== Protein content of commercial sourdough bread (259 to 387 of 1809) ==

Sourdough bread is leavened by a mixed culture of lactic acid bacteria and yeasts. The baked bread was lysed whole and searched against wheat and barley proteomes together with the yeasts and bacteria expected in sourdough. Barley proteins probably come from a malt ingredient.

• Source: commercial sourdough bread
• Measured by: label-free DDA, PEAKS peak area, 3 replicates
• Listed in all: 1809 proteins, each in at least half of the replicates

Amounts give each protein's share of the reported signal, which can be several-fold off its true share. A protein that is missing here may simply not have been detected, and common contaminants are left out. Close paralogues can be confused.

{"rank": 259, "gene": "LOC123066247", "accession": "A0A3B5Y5E3", "protein_name": "Uncharacterized protein", "organism": "Triticum aestivum", "share (%)": 0.022}
{"rank": 260, "gene": "PGI1", "accession": "P12709", "protein_name": "Glucose-6-phosphate isomerase", "organism": "Saccharomyces cerevisiae", "share (%)": 0.022}
{"rank": 261, "gene": "CAMPLR22A2D_LOCUS5300", "accession": "D0PRB4", "protein_name": "Peroxiredoxin", "organism": "Triticum aestivum", "share (%)": 0.022}
{"rank": 262, "gene": "CFC21_006360", "accession": "Q5I7K4", "protein_name": "Ribosomal protein L17", "organism": "Triticum aestivum", "share (%)": 0.022}
{"rank": 263, "gene": "LOC123452650", "accession": "A0A8I7BA12", "protein_name": "Cupin type-1 domain-containing protein", "organism": "Hordeum vulgare", "share (%)": 0.021}
{"rank": 264, "gene": "MET17", "accession": "P06106", "protein_name": "Homocysteine/cysteine synthase", "organism": "Saccharomyces cerevisiae", "share (%)": 0.021}
{"rank": 265, "gene": "RPP0", "accession": "P05317", "protein_name": "Large ribosomal subunit protein uL10", "organism": "Saccharomyces cerevisiae", "share (%)": 0.021}
{"rank": 266, "gene": "CFC21_007684", "accession": "E2F3W4", "protein_name": "Small ribosomal subunit protein uS8c", "organism": "Triticum aestivum", "share (%)": 0.021}
{"rank": 267, "gene": "CFC21_038660", "accession": "A0A3B6ETT6", "protein_name": "Pectin acetylesterase", "organism": "Triticum aestivum", "share (%)": 0.021}
{"rank": 268, "gene": "RPS17A", "accession": "P02407", "protein_name": "Small ribosomal subunit protein eS17A", "organism": "Saccharomyces cerevisiae", "share (%)": 0.021}
{"rank": 269, "gene": "CFC21_104320", "accession": "A0A3B6SHJ3", "protein_name": "60S acidic ribosomal protein P3", "organism": "Triticum aestivum", "share (%)": 0.021}
{"rank": 270, "gene": "LOC123446973", "accession": "A0A8I6X8S0", "protein_name": "Cupin type-1 domain-containing protein", "organism": "Hordeum vulgare", "share (%)": 0.021}
{"rank": 271, "gene": "EFB1", "accession": "P32471", "protein_name": "Elongation factor 1-beta", "organism": "Saccharomyces cerevisiae", "share (%)": 0.021}
{"rank": 272, "gene": "CFC21_083163", "accession": "A0A3B6NQ47", "protein_name": "Uncharacterized protein", "organism": "Triticum aestivum", "share (%)": 0.021}
{"rank": 273, "gene": "CFC21_011909", "accession": "A0A3B5ZWB5", "protein_name": "Nucleoside diphosphate kinase", "organism": "Triticum aestivum", "share (%)": 0.02}
{"rank": 274, "gene": "CFC21_111680", "accession": "A0A3B6TYS2", "protein_name": "Histidine kinase/HSP90-like ATPase domain-containing protein", "organism": "Triticum aestivum", "share (%)": 0.02}
{"rank": 275, "gene": "CFC21_006536", "accession": "A0A3B5YWB5", "protein_name": "Secretory protein", "organism": "Triticum aestivum", "share (%)": 0.02}
{"rank": 276, "gene": "CFC21_065086", "accession": "W5G100", "protein_name": "Pyruvate kinase", "organism": "Triticum aestivum", "share (%)": 0.02}
{"rank": 277, "gene": "CFC21_047533", "accession": "A0A3B6GXD3", "protein_name": "Uncharacterized protein", "organism": "Triticum aestivum", "share (%)": 0.02}
{"rank": 278, "gene": "CAMPLR22A2D_LOCUS3027", "accession": "W5BSX7", "protein_name": "Genome assembly chromosome: II", "organism": "Triticum aestivum", "share (%)": 0.02}
{"rank": 279, "gene": "RPL12B", "accession": "P0CX54", "protein_name": "Large ribosomal subunit protein uL11B", "organism": "Saccharomyces cerevisiae", "share (%)": 0.02}
{"rank": 280, "gene": "HYP2", "accession": "P23301", "protein_name": "Eukaryotic translation initiation factor 5A-1", "organism": "Saccharomyces cerevisiae", "share (%)": 0.02}
{"rank": 281, "gene": "CFC21_034625", "accession": "Q5I7L2", "protein_name": "Ribosomal protein L11", "organism": "Triticum aestivum", "share (%)": 0.02}
{"rank": 282, "gene": "HSP82", "accession": "P02829", "protein_name": "ATP-dependent molecular chaperone HSP82", "organism": "Saccharomyces cerevisiae", "share (%)": 0.02}
{"rank": 283, "gene": "LOC123396135", "accession": "F2E8X4", "protein_name": "Oleosin", "organism": "Hordeum vulgare", "share (%)": 0.019}
{"rank": 284, "gene": "RPL17B", "accession": "P46990", "protein_name": "Large ribosomal subunit protein uL22B", "organism": "Saccharomyces cerevisiae", "share (%)": 0.019}
{"rank": 285, "gene": "PDF31", "accession": "W5FHQ6", "protein_name": "Defensin", "organism": "Triticum aestivum", "share (%)": 0.019}
{"rank": 286, "gene": "ltp7.1b", "accession": "Q2PCC3", "protein_name": "Type 2 non specific lipid transfer protein", "organism": "Triticum aestivum", "share (%)": 0.019}
{"rank": 287, "gene": "CFC21_015402", "accession": "A0A3B6ATJ8", "protein_name": "PA domain-containing protein", "organism": "Triticum aestivum", "share (%)": 0.019}
{"rank": 288, "gene": "LOC123398617", "accession": "A0A8I7BFH1", "protein_name": "Serpin domain-containing protein", "organism": "Hordeum vulgare", "share (%)": 0.019}
{"rank": 289, "gene": "CFC21_050980", "accession": "A0A3B6HPE1", "protein_name": "Uncharacterized protein", "organism": "Triticum aestivum", "share (%)": 0.019}
{"rank": 290, "gene": "PDF16", "accession": "A0A060AQ78", "protein_name": "Defensin", "organism": "Triticum aestivum", "share (%)": 0.019}
{"rank": 291, "gene": "CFC21_077565", "accession": "A0A3B6MQ77", "protein_name": "Trehalose 6-phosphate phosphatase", "organism": "Triticum aestivum", "share (%)": 0.019}
{"rank": 292, "gene": "CAMPLR22A2D_LOCUS2932", "accession": "A0A1D5UPC7", "protein_name": "Genome assembly chromosome: II", "organism": "Triticum aestivum", "share (%)": 0.018}
{"rank": 293, "gene": "CFC21_042648", "accession": "W5CDW4", "protein_name": "TRASH domain-containing protein", "organism": "Triticum aestivum", "share (%)": 0.018}
{"rank": 294, "gene": "RPL28", "accession": "P02406", "protein_name": "Large ribosomal subunit protein uL15", "organism": "Saccharomyces cerevisiae", "share (%)": 0.018}
{"rank": 295, "gene": "LOC123451266", "accession": "F2CQ27", "protein_name": "GTP-binding nuclear protein", "organism": "Hordeum vulgare", "share (%)": 0.018}
{"rank": 296, "gene": "LOC123182954", "accession": "A0A3B5Y5K9", "protein_name": "ATP synthase subunit beta", "organism": "Triticum aestivum", "share (%)": 0.018}
{"rank": 297, "gene": "CFC21_098223", "accession": "Q5I7K5", "protein_name": "Ribosomal protein P1", "organism": "Triticum aestivum", "share (%)": 0.018}
{"rank": 298, "gene": "CFC21_049897", "accession": "A7UME1", "protein_name": "Xylanase inhibitor 725ACC", "organism": "Triticum aestivum", "share (%)": 0.018}
{"rank": 299, "gene": "CFC21_057731", "accession": "A0A3B6ISW5", "protein_name": "Uncharacterized protein", "organism": "Triticum aestivum", "share (%)": 0.018}
{"rank": 300, "gene": "TRAES_3BF072500040CFD_c1", "accession": "A0A080YU48", "protein_name": "Peroxidase", "organism": "Triticum aestivum", "share (%)": 0.018}
{"rank": 301, "gene": "RPS8A", "accession": "P0CX39", "protein_name": "Small ribosomal subunit protein eS8A", "organism": "Saccharomyces cerevisiae", "share (%)": 0.017}
{"rank": 302, "gene": "CFC21_066623", "accession": "A0A1D5Z340", "protein_name": "60S ribosomal protein L7a", "organism": "Triticum aestivum", "share (%)": 0.017}
{"rank": 303, "gene": "RPS5", "accession": "P26783", "protein_name": "Small ribosomal subunit protein uS7", "organism": "Saccharomyces cerevisiae", "share (%)": 0.017}
{"rank": 304, "gene": "RPL20B", "accession": "P0CX24", "protein_name": "Large ribosomal subunit protein eL20B", "organism": "Saccharomyces cerevisiae", "share (%)": 0.017}
{"rank": 305, "gene": "A0A3B6D5N6", "accession": "A0A3B6D5N6", "protein_name": "40S ribosomal protein S6", "organism": "Triticum aestivum", "share (%)": 0.017}
{"rank": 306, "gene": "CFC21_046528", "accession": "A0A3B6GQI2", "protein_name": "KOW domain-containing protein", "organism": "Triticum aestivum", "share (%)": 0.017}
{"rank": 307, "gene": "LOC123058077", "accession": "A0A3B5Y2A7", "protein_name": "Uncharacterized protein", "organism": "Triticum aestivum", "share (%)": 0.017}
{"rank": 308, "gene": "CFC21_052148", "accession": "A0A3B6HVT4", "protein_name": "Cupin type-1 domain-containing protein", "organism": "Triticum aestivum", "share (%)": 0.017}
{"rank": 309, "gene": "RPS15", "accession": "Q01855", "protein_name": "Small ribosomal subunit protein uS19", "organism": "Saccharomyces cerevisiae", "share (%)": 0.017}
{"rank": 310, "gene": "LOC100682521", "accession": "A0A3B6D834", "protein_name": "Histidine kinase/HSP90-like ATPase domain-containing protein", "organism": "Triticum aestivum", "share (%)": 0.017}
{"rank": 311, "gene": "RPL3", "accession": "P14126", "protein_name": "Large ribosomal subunit protein uL3", "organism": "Saccharomyces cerevisiae", "share (%)": 0.017}
{"rank": 312, "gene": "CFC21_011030", "accession": "W5FPA7", "protein_name": "30S ribosomal protein S4 chloroplastic", "organism": "Triticum aestivum", "share (%)": 0.017}
{"rank": 313, "gene": "SOD1", "accession": "P00445", "protein_name": "Superoxide dismutase [Cu-Zn]", "organism": "Saccharomyces cerevisiae", "share (%)": 0.017}
{"rank": 314, "gene": "LOC123449509", "accession": "F2E396", "protein_name": "Acireductone dioxygenase", "organism": "Hordeum vulgare", "share (%)": 0.017}
{"rank": 315, "gene": "LOC123408950", "accession": "A0A8I6WH70", "protein_name": "Cupin type-1 domain-containing protein", "organism": "Hordeum vulgare", "share (%)": 0.017}
{"rank": 316, "gene": "GST6", "accession": "Q8VWW3", "protein_name": "glutathione transferase", "organism": "Hordeum vulgare", "share (%)": 0.017}
{"rank": 317, "gene": "GPD1", "accession": "Q00055", "protein_name": "Glycerol-3-phosphate dehydrogenase [NAD(+)] 1", "organism": "Saccharomyces cerevisiae", "share (%)": 0.017}
{"rank": 318, "gene": "RPL7B", "accession": "Q12213", "protein_name": "Large ribosomal subunit protein uL30B", "organism": "Saccharomyces cerevisiae", "share (%)": 0.017}
{"rank": 319, "gene": "LOC123444459", "accession": "A0A8I6Y1B6", "protein_name": "Aspartate aminotransferase", "organism": "Hordeum vulgare", "share (%)": 0.016}
{"rank": 320, "gene": "RPS4B", "accession": "P0CX36", "protein_name": "Small ribosomal subunit protein eS4B", "organism": "Saccharomyces cerevisiae", "share (%)": 0.016}
{"rank": 321, "gene": "CFC21_028780", "accession": "A0A3B6DCS5", "protein_name": "Large ribosomal subunit protein uL15/eL18 domain-containing protein", "organism": "Triticum aestivum", "share (%)": 0.016}
{"rank": 322, "gene": "LOC123119132", "accession": "A0A3B6MJX3", "protein_name": "RRM domain-containing protein", "organism": "Triticum aestivum", "share (%)": 0.016}
{"rank": 323, "gene": "LOC123182412", "accession": "A0A3B5ZZD9", "protein_name": "Bifunctional inhibitor/plant lipid transfer protein/seed storage helical domain-containing protein", "organism": "Triticum aestivum", "share (%)": 0.016}
{"rank": 324, "gene": "CFC21_078315", "accession": "A0A3B6MSN4", "protein_name": "FAD dependent oxidoreductase domain-containing protein", "organism": "Triticum aestivum", "share (%)": 0.016}
{"rank": 325, "gene": "CFC21_006450", "accession": "A0A3B5YWZ3", "protein_name": "40S ribosomal protein S17", "organism": "Triticum aestivum", "share (%)": 0.016}
{"rank": 326, "gene": "pinBv2", "accession": "B1GXL6", "protein_name": "Puroindoline b-like protein 2v2", "organism": "Triticum aestivum", "share (%)": 0.016}
{"rank": 327, "gene": "CIT1", "accession": "P00890", "protein_name": "Citrate synthase, mitochondrial", "organism": "Saccharomyces cerevisiae", "share (%)": 0.016}
{"rank": 328, "gene": "HTB2", "accession": "P02294", "protein_name": "Histone H2B.2", "organism": "Saccharomyces cerevisiae", "share (%)": 0.016}
{"rank": 329, "gene": "CFC21_062735", "accession": "A0A3B6JNP8", "protein_name": "Uncharacterized protein", "organism": "Triticum aestivum", "share (%)": 0.016}
{"rank": 330, "gene": "PFP-ALPHA", "accession": "A0A3B6LFH5", "protein_name": "Pyrophosphate--fructose 6-phosphate 1-phosphotransferase subunit alpha", "organism": "Triticum aestivum", "share (%)": 0.015}
{"rank": 331, "gene": "RPL24A", "accession": "P04449", "protein_name": "Large ribosomal subunit protein eL24A", "organism": "Saccharomyces cerevisiae", "share (%)": 0.015}
{"rank": 332, "gene": "HTA2", "accession": "P04912", "protein_name": "Histone H2A.2", "organism": "Saccharomyces cerevisiae", "share (%)": 0.015}
{"rank": 333, "gene": "CFC21_018185", "accession": "A0A096ULG3", "protein_name": "Large ribosomal subunit protein eL14 domain-containing protein", "organism": "Triticum aestivum", "share (%)": 0.015}
{"rank": 334, "gene": "ADK1", "accession": "P07170", "protein_name": "Adenylate kinase", "organism": "Saccharomyces cerevisiae", "share (%)": 0.015}
{"rank": 335, "gene": "P40621", "accession": "P40621", "protein_name": "HMG1/2-like protein", "organism": "Triticum aestivum", "share (%)": 0.015}
{"rank": 336, "gene": "GND1", "accession": "P38720", "protein_name": "6-phosphogluconate dehydrogenase, decarboxylating 1", "organism": "Saccharomyces cerevisiae", "share (%)": 0.015}
{"rank": 337, "gene": "CFC21_051222", "accession": "A0A3B6HSA4", "protein_name": "Cupin type-1 domain-containing protein", "organism": "Triticum aestivum", "share (%)": 0.015}
{"rank": 338, "gene": "CFC21_079484", "accession": "A0A3B6MXI6", "protein_name": "SMP domain-containing protein", "organism": "Triticum aestivum", "share (%)": 0.015}
{"rank": 339, "gene": "CFC21_055370", "accession": "A0A3B6I296", "protein_name": "Bifunctional inhibitor/plant lipid transfer protein/seed storage helical domain-containing protein", "organism": "Triticum aestivum", "share (%)": 0.015}
{"rank": 340, "gene": "RPS18B", "accession": "P0CX56", "protein_name": "Small ribosomal subunit protein uS13B", "organism": "Saccharomyces cerevisiae", "share (%)": 0.014}
{"rank": 341, "gene": "tub3", "accession": "A5CFY6", "protein_name": "Tubulin beta chain", "organism": "Hordeum vulgare", "share (%)": 0.014}
{"rank": 342, "gene": "RPS24A", "accession": "P0CX31", "protein_name": "Small ribosomal subunit protein eS24A", "organism": "Saccharomyces cerevisiae", "share (%)": 0.014}
{"rank": 343, "gene": "RPS1B", "accession": "P23248", "protein_name": "Small ribosomal subunit protein eS1B", "organism": "Saccharomyces cerevisiae", "share (%)": 0.014}
{"rank": 344, "gene": "CFC21_051863", "accession": "A0A3B6HQ83", "protein_name": "L-ascorbate peroxidase", "organism": "Triticum aestivum", "share (%)": 0.014}
{"rank": 345, "gene": "CFC21_047534", "accession": "A0A3B6GTN3", "protein_name": "Isocitrate dehydrogenase", "organism": "Triticum aestivum", "share (%)": 0.014}
{"rank": 346, "gene": "RPS14B", "accession": "P39516", "protein_name": "Small ribosomal subunit protein uS11B", "organism": "Saccharomyces cerevisiae", "share (%)": 0.014}
{"rank": 347, "gene": "CFC21_068241", "accession": "A0A3B6KRY4", "protein_name": "H15 domain-containing protein", "organism": "Triticum aestivum", "share (%)": 0.014}
{"rank": 348, "gene": "CFC21_015561", "accession": "A0A3B6ASA5", "protein_name": "Superoxide dismutase", "organism": "Triticum aestivum", "share (%)": 0.014}
{"rank": 349, "gene": "CFC21_075564", "accession": "A0A3B6LF92", "protein_name": "phosphopyruvate hydratase", "organism": "Triticum aestivum", "share (%)": 0.014}
{"rank": 350, "gene": "CFC21_040947", "accession": "A0A3B6FL79", "protein_name": "Importin subunit alpha", "organism": "Triticum aestivum", "share (%)": 0.014}
{"rank": 351, "gene": "CFC21_110587", "accession": "A0A3B6TW80", "protein_name": "Knottin scorpion toxin-like domain-containing protein", "organism": "Triticum aestivum", "share (%)": 0.014}
{"rank": 352, "gene": "A0A3B6PR10", "accession": "A0A3B6PR10", "protein_name": "ADP/ATP translocase", "organism": "Triticum aestivum", "share (%)": 0.014}
{"rank": 353, "gene": "CFC21_023608", "accession": "A0A3B6C6G8", "protein_name": "HMA domain-containing protein", "organism": "Triticum aestivum", "share (%)": 0.014}
{"rank": 354, "gene": "CFC21_104824", "accession": "A0A3B6SMC2", "protein_name": "Ubiquitin-like domain-containing protein", "organism": "Triticum aestivum", "share (%)": 0.014}
{"rank": 355, "gene": "SSE1", "accession": "P32589", "protein_name": "Heat shock protein homolog SSE1", "organism": "Saccharomyces cerevisiae", "share (%)": 0.013}
{"rank": 356, "gene": "CFC21_080522", "accession": "A0A1D5ZLT8", "protein_name": "ADF-H domain-containing protein", "organism": "Triticum aestivum", "share (%)": 0.013}
{"rank": 357, "gene": "RPS20", "accession": "P38701", "protein_name": "Small ribosomal subunit protein uS10", "organism": "Saccharomyces cerevisiae", "share (%)": 0.013}
{"rank": 358, "gene": "FPR1", "accession": "P20081", "protein_name": "FK506-binding protein 1", "organism": "Saccharomyces cerevisiae", "share (%)": 0.013}
{"rank": 359, "gene": "SBE2a", "accession": "C3W8M2", "protein_name": "1 4-alpha-glucan branching enzyme", "organism": "Hordeum vulgare", "share (%)": 0.013}
{"rank": 360, "gene": "LOC123146845", "accession": "H6U7Y8", "protein_name": "PINB-2v1-3", "organism": "Triticum aestivum", "share (%)": 0.013}
{"rank": 361, "gene": "THI13", "accession": "Q07748", "protein_name": "4-amino-5-hydroxymethyl-2-methylpyrimidine phosphate synthase THI13", "organism": "Saccharomyces cerevisiae", "share (%)": 0.013}
{"rank": 362, "gene": "CFC21_090316", "accession": "A0A3B6PVC1", "protein_name": "K Homology domain-containing protein", "organism": "Triticum aestivum", "share (%)": 0.013}
{"rank": 363, "gene": "RPS13", "accession": "P05756", "protein_name": "Small ribosomal subunit protein uS15", "organism": "Saccharomyces cerevisiae", "share (%)": 0.013}
{"rank": 364, "gene": "LOC123424819", "accession": "F2DHH7", "protein_name": "Superoxide dismutase", "organism": "Hordeum vulgare", "share (%)": 0.013}
{"rank": 365, "gene": "STM1", "accession": "P39015", "protein_name": "Suppressor protein STM1", "organism": "Saccharomyces cerevisiae", "share (%)": 0.013}
{"rank": 366, "gene": "CFC21_013801", "accession": "A0A1D5SRX8", "protein_name": "60S ribosomal protein L18a", "organism": "Triticum aestivum", "share (%)": 0.013}
{"rank": 367, "gene": "CFC21_007193", "accession": "A0A3B5YY70", "protein_name": "NAC-A/B domain-containing protein", "organism": "Triticum aestivum", "share (%)": 0.013}
{"rank": 368, "gene": "P04730", "accession": "P04730", "protein_name": "Gamma-gliadin", "organism": "Triticum aestivum", "share (%)": 0.013}
{"rank": 369, "gene": "CFC21_053723", "accession": "A0A3B6HXP8", "protein_name": "Zeamatin-like protein", "organism": "Triticum aestivum", "share (%)": 0.013}
{"rank": 370, "gene": "CFC21_007671", "accession": "A0A3B5Z104", "protein_name": "Uncharacterized protein", "organism": "Triticum aestivum", "share (%)": 0.013}
{"rank": 371, "gene": "CFC21_031878", "accession": "A0A3B6DJC6", "protein_name": "methylmalonate-semialdehyde dehydrogenase (CoA acylating)", "organism": "Triticum aestivum", "share (%)": 0.013}
{"rank": 372, "gene": "CFC21_005992", "accession": "W5A874", "protein_name": "Dihydrolipoyl dehydrogenase", "organism": "Triticum aestivum", "share (%)": 0.013}
{"rank": 373, "gene": "HSP60", "accession": "P19882", "protein_name": "Heat shock protein 60, mitochondrial", "organism": "Saccharomyces cerevisiae", "share (%)": 0.013}
{"rank": 374, "gene": "PDF22", "accession": "A0A060AJU4", "protein_name": "Defensin", "organism": "Triticum aestivum", "share (%)": 0.012}
{"rank": 375, "gene": "CFC21_080209", "accession": "A0A3B6MZQ3", "protein_name": "Uncharacterized protein", "organism": "Triticum aestivum", "share (%)": 0.012}
{"rank": 376, "gene": "RPL25", "accession": "P04456", "protein_name": "Large ribosomal subunit protein uL23", "organism": "Saccharomyces cerevisiae", "share (%)": 0.012}
{"rank": 377, "gene": "CFC21_072222", "accession": "A0A3B6LMM2", "protein_name": "Uncharacterized protein", "organism": "Triticum aestivum", "share (%)": 0.012}
{"rank": 378, "gene": "CFC21_023673", "accession": "A0A3B6C6W9", "protein_name": "Desiccation-related protein PCC13-62", "organism": "Triticum aestivum", "share (%)": 0.012}
{"rank": 379, "gene": "CAMPLR22A2D_LOCUS1521", "accession": "A0A2X0SLI3", "protein_name": "40S ribosomal protein S6", "organism": "Triticum aestivum", "share (%)": 0.012}
{"rank": 380, "gene": "ALDH7B1", "accession": "W5FWT6", "protein_name": "aldehyde dehydrogenase (NAD(+))", "organism": "Triticum aestivum", "share (%)": 0.012}
{"rank": 381, "gene": "CFC21_007489", "accession": "A0A3B5Z0M5", "protein_name": "Bowman-Birk serine protease inhibitors family domain-containing protein", "organism": "Triticum aestivum", "share (%)": 0.012}
{"rank": 382, "gene": "ACO1", "accession": "P19414", "protein_name": "Aconitate hydratase, mitochondrial", "organism": "Saccharomyces cerevisiae", "share (%)": 0.012}
{"rank": 383, "gene": "RPL14A", "accession": "P36105", "protein_name": "Large ribosomal subunit protein eL14A", "organism": "Saccharomyces cerevisiae", "share (%)": 0.012}
{"rank": 384, "gene": "RPL27A", "accession": "P0C2H6", "protein_name": "Large ribosomal subunit protein eL27A", "organism": "Saccharomyces cerevisiae", "share (%)": 0.012}
{"rank": 385, "gene": "CFC21_060148", "accession": "A0A3B6JDJ0", "protein_name": "RRM domain-containing protein", "organism": "Triticum aestivum", "share (%)": 0.012}
{"rank": 386, "gene": "LOC123447910", "accession": "A0A8I7BBR7", "protein_name": "Protein disulfide-isomerase", "organism": "Hordeum vulgare", "share (%)": 0.011}
{"rank": 387, "gene": "gapB", "accession": "F9UM10", "protein_name": "Glyceraldehyde-3-phosphate dehydrogenase", "organism": "Lactiplantibacillus plantarum", "share (%)": 0.011}